LOC101263520, 60S ribosomal protein L23, Solanum lycopersicum

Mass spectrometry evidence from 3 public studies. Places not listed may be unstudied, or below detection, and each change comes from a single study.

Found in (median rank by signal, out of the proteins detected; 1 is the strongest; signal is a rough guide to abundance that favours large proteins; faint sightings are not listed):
- stamen; #260 of 2100 (1 study)
- leaf; #430 of 2100 (1 study)

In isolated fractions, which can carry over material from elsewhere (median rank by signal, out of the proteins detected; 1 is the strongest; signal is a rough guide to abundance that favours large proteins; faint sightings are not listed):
- phloem exudate; #530 of 1900 (1 study)